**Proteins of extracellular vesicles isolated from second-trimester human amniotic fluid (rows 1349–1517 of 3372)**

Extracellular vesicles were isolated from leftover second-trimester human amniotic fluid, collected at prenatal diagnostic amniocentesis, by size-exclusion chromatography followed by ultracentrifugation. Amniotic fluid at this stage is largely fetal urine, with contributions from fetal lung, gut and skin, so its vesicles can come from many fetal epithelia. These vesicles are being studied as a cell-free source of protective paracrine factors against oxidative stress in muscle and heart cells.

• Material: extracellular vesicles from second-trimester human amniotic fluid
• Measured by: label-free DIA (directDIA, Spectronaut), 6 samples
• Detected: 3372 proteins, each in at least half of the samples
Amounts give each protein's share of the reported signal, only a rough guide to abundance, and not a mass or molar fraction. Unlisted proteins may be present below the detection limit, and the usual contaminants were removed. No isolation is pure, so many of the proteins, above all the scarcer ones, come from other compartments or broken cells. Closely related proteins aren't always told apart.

| Rank | Symbol | Name | Abundance (ppm) | Known location |
| --- | --- | --- | --- | --- |
| 1349 | MACROH2A1 | Core histone macro-H2A.1 | 36 | nucleus and chromosome |
| 1350 | ITPA | Inosine triphosphate pyrophosphatase | 36 | cytoplasm |
| 1351 | LRRC75A | Leucine-rich repeat-containing protein 75A | 36 |  |
| 1352 | MARCKSL1 | MARCKS-related protein | 36 | cytoplasm and cytoskeleton |
| 1353 | IFT70B | Intraflagellar transport protein 70B | 36 | cell projection and cilium |
| 1354 | SNX12 | Sorting nexin-12 | 36 | membrane |
| 1355 | FERMT2 | Fermitin family homolog 2 | 36 | cytoplasm and cell cortex |
| 1356 | ANGPTL3 | Angiopoietin-related protein 3 | 36 | secreted and cell projection |
| 1357 | SLC36A1 | Proton-coupled amino acid transporter 1 | 36 | cell membrane and apical cell membrane |
| 1358 | PTGES3 | Prostaglandin E synthase 3 | 36 | cytoplasm |
| 1359 | NAP1L1 | Nucleosome assembly protein 1 like 1 | 36 |  |
| 1360 | RASA4 | Ras GTPase-activating protein 4 | 36 | cytoplasm and cytosol |
| 1361 | B3GNT3 | N-acetyllactosaminide beta-1,3-N-acetylglucosaminyltransferase 3 | 36 | Golgi |
| 1362 | RBBP9 | Serine hydrolase RBBP9 | 36 |  |
| 1363 | GCHFR | GTP cyclohydrolase 1 feedback regulatory protein | 36 | nucleus and cytoplasm |
| 1364 | PSG3 | Pregnancy-specific beta-1-glycoprotein 3 | 36 | secreted |
| 1365 | LEPR | Leptin receptor | 36 | cell membrane and basolateral cell membrane |
| 1366 | DUSP3 | Dual specificity protein phosphatase 3 | 36 | nucleus and cytoplasm |
| 1367 | GRK2 | Beta-adrenergic receptor kinase 1 | 36 | cytoplasm and cell membrane |
| 1368 | VPS13C | Intermembrane lipid transfer protein VPS13C | 36 | mitochondrion and lipid droplet |
| 1369 | CA1 | Carbonic anhydrase 1 | 36 | cytoplasm |
| 1370 | SYNGR2 | Synaptogyrin-2 | 35 | cytoplasmic vesicle membrane and cytoplasmic vesicle |
| 1371 | FTH1 | Ferritin heavy chain | 35 | cytoplasm and lysosome |
| 1372 | TRAF7 | E3 ubiquitin-protein ligase TRAF7 | 35 | cytoplasmic vesicle and cytoplasm |
| 1373 | GAA | Lysosomal alpha-glucosidase | 35 | lysosome |
| 1374 | WDR48 | WD repeat-containing protein 48 | 35 | nucleus and cytoplasm |
| 1375 | GSDME | Gasdermin-E | 35 | cell membrane and cytoplasm |
| 1376 | LMAN2 | Vesicular integral-membrane protein VIP36 | 35 | endoplasmic reticulum and Golgi |
| 1377 | IFT88 | Intraflagellar transport protein 88 homolog | 35 | cytoplasm and cytoskeleton |
| 1378 | RPL21 | Large ribosomal subunit protein eL21 | 35 | cytoplasm and cytosol |
| 1379 | TBC1D10B | TBC1 domain family member 10B | 35 | cytoplasm and cell membrane |
| 1380 | GALNT2 | Polypeptide N-acetylgalactosaminyltransferase 2 | 35 | Golgi and secreted |
| 1381 | PIN1 | Peptidyl-prolyl cis-trans isomerase NIMA-interacting 1 | 35 | nucleus and cytoplasm |
| 1382 | CYB5R2 | NADH-cytochrome b5 reductase 2 | 35 |  |
| 1383 | GNA14 | Guanine nucleotide-binding protein subunit alpha-14 | 35 |  |
| 1384 | ALDH16A1 | Aldehyde dehydrogenase family 16 member A1 | 35 |  |
| 1385 | EXOC4 | Exocyst complex component 4 | 35 | midbody and midbody ring |
| 1386 | PACS1 | Phosphofurin acidic cluster sorting protein 1 | 35 | Golgi |
| 1387 | ATP13A4 | Probable cation-transporting ATPase 13A4 | 35 | early endosome membrane and late endosome membrane |
| 1388 | IGSF3 | Immunoglobulin superfamily member 3 | 35 | membrane |
| 1389 | GDA | Guanine deaminase | 35 |  |
| 1390 | NEBL | Nebulette | 34 | cytoplasm |
| 1391 | ACOT11 | Acyl-coenzyme A thioesterase 11 | 34 | mitochondrion and cytoplasm |
| 1392 | RSPRY1 | RING finger and SPRY domain-containing protein 1 | 34 | secreted |
| 1393 | HRG | Histidine-rich glycoprotein | 34 | secreted |
| 1394 | SLC5A2 | Sodium/glucose cotransporter 2 | 34 | apical cell membrane |
| 1395 | ITGB5 | Integrin beta-5 | 34 | cell membrane |
| 1396 | CDC42BPB | Serine/threonine-protein kinase MRCK beta | 34 | cytoplasm and cell membrane |
| 1397 | PADI2 | Protein-arginine deiminase type-2 | 34 | cytoplasm |
| 1398 | RGN | Regucalcin | 34 | cytoplasm |
| 1399 | IL18R1 | Interleukin-18 receptor 1 | 34 | membrane |
| 1400 | RPLP0 | Large ribosomal subunit protein uL10 | 34 | nucleus and cytoplasm |
| 1401 | GMPR2 | GMP reductase 2 | 34 |  |
| 1402 | UROD | Uroporphyrinogen decarboxylase | 34 | cytoplasm and cytosol |
| 1403 | HBE1 | Hemoglobin subunit epsilon | 34 |  |
| 1404 | HSPA2 | Heat shock-related 70 kDa protein 2 | 34 | cytoplasm and cytoskeleton |
| 1405 | KHNYN | Protein KHNYN | 34 |  |
| 1406 | TAX1BP3 | Tax1-binding protein 3 | 34 | cytoplasm and nucleus |
| 1407 | GALNT7 | N-acetylgalactosaminyltransferase 7 | 34 | Golgi |
| 1408 | EXOC6 | Exocyst complex component 6 | 34 | cytoplasm and perinuclear region |
| 1409 | UMPS | Uridine 5'-monophosphate synthase | 34 |  |
| 1410 | RPL26/RPL26L1 | Large ribosomal subunit protein uL24 | 34 | cytoplasm |
| 1411 | UBE2V2 | Ubiquitin-conjugating enzyme E2 variant 2 | 33 |  |
| 1412 | EXTL2 | Exostosin-like 2 | 33 | endoplasmic reticulum and secreted |
| 1413 | HINT3 | Adenosine 5'-monophosphoramidase HINT3 | 33 | cytoplasm and nucleus |
| 1414 | COL4A2 | Collagen alpha-2(IV) chain | 33 | secreted and extracellular space |
| 1415 | DIPK2A | Divergent protein kinase domain 2A | 33 | cytoplasmic vesicle and copi-coated vesicle |
| 1416 | ATP5F1A | ATP synthase F(1) complex subunit alpha, mitochondrial | 33 | mitochondrion and cell membrane |
| 1417 | MAN2A1 | Alpha-mannosidase 2 | 33 | Golgi |
| 1418 | APH1A | Gamma-secretase subunit APH-1A | 33 | endoplasmic reticulum and Golgi |
| 1419 | PPA1 | Inorganic pyrophosphatase | 33 | cytoplasm |
| 1420 | RPL6 | Large ribosomal subunit protein eL6 | 33 | cytoplasm and cytosol |
| 1421 | GLTP | Glycolipid transfer protein | 33 | cytoplasm |
| 1422 | ACO2 | Aconitate hydratase, mitochondrial | 33 | mitochondrion |
| 1423 | GMPPB | Mannose-1-phosphate guanylyltransferase catalytic subunit beta | 33 | cytoplasm |
| 1424 | PPIB | Peptidyl-prolyl cis-trans isomerase B | 33 | virion and endoplasmic reticulum |
| 1425 | IGKV4-1 | Immunoglobulin kappa variable 4-1 | 33 | secreted and cell membrane |
| 1426 | CAPN6 | Calpain-6 | 33 | cytoplasm and perinuclear region |
| 1427 | CTSH | Pro-cathepsin H | 33 | lysosome |
| 1428 | SLC46A3 | Lysosomal proton-coupled steroid conjugate and bile acid symporter SLC46A3 | 33 | lysosome |
| 1429 | ITGA5 | Integrin alpha-5 | 33 | cell membrane and cell junction |
| 1430 | STK10 | Serine/threonine-protein kinase 10 | 33 | cell membrane |
| 1431 | EXT1 | Exostosin-1 | 33 | Golgi and endoplasmic reticulum |
| 1432 | CCDC6 | Coiled-coil domain-containing protein 6 | 33 | cytoplasm and cytoskeleton |
| 1433 | KIAA1549 | UPF0606 protein KIAA1549 | 33 | membrane and cell projection |
| 1434 | FLVCR2 | Choline/ethanolamine transporter FLVCR2 | 33 | cell membrane and mitochondrion |
| 1435 | RPS6 | Small ribosomal subunit protein eS6 | 33 | cytoplasm and nucleus |
| 1436 | P2RX1 | P2X purinoceptor 1 | 33 | cell membrane |
| 1437 | SORBS3 | Vinexin | 33 | cell junction and cytoplasm |
| 1438 | OSBP | Oxysterol-binding protein 1 | 32 | cytoplasm and cytosol |
| 1439 | RHOB | Rho-related GTP-binding protein RhoB | 32 | late endosome membrane and cell membrane |
| 1440 | PRKAA1 | 5'-AMP-activated protein kinase catalytic subunit alpha-1 | 32 | cytoplasm and nucleus |
| 1441 | PITPNB | Phosphatidylinositol transfer protein beta isoform | 32 | Golgi and endoplasmic reticulum |
| 1442 | PLPBP | Pyridoxal phosphate homeostasis protein | 32 |  |
| 1443 | ATP4A | Potassium-transporting ATPase alpha chain 1 | 32 | apical cell membrane |
| 1444 | RPL18A | Large ribosomal subunit protein eL20 | 32 | cytoplasm |
| 1445 | CLDN19 | Claudin-19 | 32 | cell junction and tight junction |
| 1446 | NEDD4 | E3 ubiquitin-protein ligase NEDD4 | 32 | cytoplasm and nucleus |
| 1447 | CLDN10 | Claudin-10 | 32 | cell junction and tight junction |
| 1448 | FAM3C | Protein FAM3C | 32 | secreted and cytoplasmic vesicle |
| 1449 | PAK2 | Serine/threonine-protein kinase PAK 2 | 32 | cytoplasm and nucleus |
| 1450 | AMN | Protein amnionless | 32 | apical cell membrane and cell membrane |
| 1451 | AQP1 | Aquaporin-1 | 32 | cell membrane |
| 1452 | BPNT1 | 3'(2'),5'-bisphosphate nucleotidase 1 | 32 |  |
| 1453 | CSRP1 | Cysteine and glycine-rich protein 1 | 32 | nucleus |
| 1454 | RENBP | N-acylglucosamine 2-epimerase | 32 |  |
| 1455 | GFUS | GDP-L-fucose synthase | 32 |  |
| 1456 | FASN | Fatty acid synthase | 32 | cytoplasm and melanosome |
| 1457 | ATP11B | Phospholipid-transporting ATPase IF | 32 | recycling endosome membrane and early endosome |
| 1458 | VWA5A | von Willebrand factor A domain-containing protein 5A | 32 |  |
| 1459 | RIDA | 2-iminobutanoate/2-iminopropanoate deaminase | 32 | cytoplasm and nucleus |
| 1460 | HAGH | Hydroxyacylglutathione hydrolase, mitochondrial | 32 | mitochondrion and cytoplasm |
| 1461 | PTPRA | Receptor-type tyrosine-protein phosphatase alpha | 32 | cell membrane and cell junction |
| 1462 | SCRN2 | Secernin-2 | 32 |  |
| 1463 | RALGAPB | Ral GTPase-activating protein subunit beta | 32 |  |
| 1464 | RIPK4 | Receptor-interacting serine/threonine-protein kinase 4 | 31 | cytoplasm and membrane |
| 1465 | CTDSPL | CTD small phosphatase-like protein | 31 | nucleus |
| 1466 | BCR | Breakpoint cluster region protein | 31 | postsynaptic density and cell projection |
| 1467 | ITIH1 | Inter-alpha-trypsin inhibitor heavy chain H1 | 31 | secreted |
| 1468 | ARHGAP1 | Rho GTPase-activating protein 1 | 31 | cytoplasm |
| 1469 | DPYSL3 | Dihydropyrimidinase-related protein 3 | 31 | cytoplasm and cell projection |
| 1470 | SCAMP4 | Secretory carrier-associated membrane protein 4 | 31 | membrane |
| 1471 | MARVELD2 | MARVEL domain-containing protein 2 | 31 | cell membrane and cell junction |
| 1472 | CORO7 | Coronin-7 | 31 | Golgi and cytoplasmic vesicle |
| 1473 | ZFAND2B | AN1-type zinc finger protein 2B | 31 | endoplasmic reticulum |
| 1474 | OAT | Ornithine aminotransferase, mitochondrial | 31 | mitochondrion |
| 1475 | FABP6 | Gastrotropin | 31 | cytoplasm and membrane |
| 1476 | C1R | Complement C1r subcomponent | 31 | secreted and cell surface |
| 1477 | IMUP | Immortalization up-regulated protein | 31 | nucleus |
| 1478 | ETF1 | Eukaryotic peptide chain release factor subunit 1 | 31 | cytoplasm |
| 1479 | CTSV | Cathepsin L2 | 31 | lysosome |
| 1480 | SH3BGRL2 | SH3 domain-binding glutamic acid-rich-like protein 2 | 31 | nucleus |
| 1481 | SLC7A2 | Cationic amino acid transporter 2 | 31 | cell membrane |
| 1482 | HNRNPC | Heterogeneous nuclear ribonucleoproteins C1/C2 | 31 | nucleus |
| 1483 | F9 | Coagulation factor IX | 31 | secreted |
| 1484 | DOCK9 | Dedicator of cytokinesis protein 9 | 31 | endomembrane system |
| 1485 | STAT1 | Signal transducer and activator of transcription 1-alpha/beta | 31 | cytoplasm and nucleus |
| 1486 | MANBA | Beta-mannosidase | 31 | lysosome |
| 1487 | GRHPR | Glyoxylate reductase/hydroxypyruvate reductase | 31 |  |
| 1488 | ATP5F1B | ATP synthase F(1) complex subunit beta, mitochondrial | 31 | mitochondrion |
| 1489 | SDHB | Succinate dehydrogenase [ubiquinone] iron-sulfur subunit, mitochondrial | 31 | mitochondrion |
| 1490 | TNFAIP8L1 | Tumor necrosis factor alpha-induced protein 8-like protein 1 | 31 | cytoplasm |
| 1491 | ITGA6 | Integrin alpha-6 | 31 | cell membrane |
| 1492 | ADSL | Adenylosuccinate lyase | 31 |  |
| 1493 | ATP13A3 | Polyamine-transporting ATPase 13A3 | 30 | recycling endosome membrane and early endosome membrane |
| 1494 | SHBG | Sex hormone-binding globulin | 30 | secreted |
| 1495 | NIT1 | Deaminated glutathione amidase | 30 | mitochondrion and cytoplasm |
| 1496 | KLK10 | Kallikrein-10 | 30 | secreted |
| 1497 | APPL1 | DCC-interacting protein 13-alpha | 30 | early endosome membrane and nucleus |
| 1498 | NAGLU | Alpha-N-acetylglucosaminidase | 30 | lysosome |
| 1499 | PCK2 | Phosphoenolpyruvate carboxykinase [GTP], mitochondrial | 30 | mitochondrion |
| 1500 | STXBP6 | Syntaxin-binding protein 6 | 30 | cytoplasm and membrane |
| 1501 | RUVBL1 | RuvB-like 1 | 30 | nucleus and nucleoplasm |
| 1502 | EFEMP2 | EGF-containing fibulin-like extracellular matrix protein 2 | 30 | secreted and extracellular space |
| 1503 | TMEM106B | Transmembrane protein 106B | 30 | late endosome membrane and lysosome |
| 1504 | ABRACL | Costars family protein ABRACL | 30 |  |
| 1505 | PIP4K2C | Phosphatidylinositol 5-phosphate 4-kinase type-2 gamma | 30 | endoplasmic reticulum and cytoplasm |
| 1506 | STAM2 | Signal transducing adapter molecule 2 | 30 | cytoplasm and early endosome membrane |
| 1507 | TWF1 | Twinfilin-1 | 30 | cytoplasm and cytoskeleton |
| 1508 | PKN1 | Serine/threonine-protein kinase N1 | 30 | cytoplasm and nucleus |
| 1509 | SERPINA6 | Corticosteroid-binding globulin | 30 | secreted |
| 1510 | HBZ | Hemoglobin subunit zeta | 30 |  |
| 1511 | STAT3 | Signal transducer and activator of transcription | 30 |  |
| 1512 | IMPDH2 | Inosine-5'-monophosphate dehydrogenase 2 | 30 | cytoplasm and nucleus |
| 1513 | SH3YL1 | SH3 domain-containing YSC84-like protein 1 | 30 |  |
| 1514 | DERA | Deoxyribose-phosphate aldolase | 30 | cytoplasm and cytoplasmic granule |
| 1515 | SULT2B1 | Sulfotransferase 2B1 | 30 | cytoplasm and cytosol |
| 1516 | SLC12A2 | Solute carrier family 12 member 2 | 30 | basolateral cell membrane |
| 1517 | ORM1 | Alpha-1-acid glycoprotein 1 | 30 | secreted |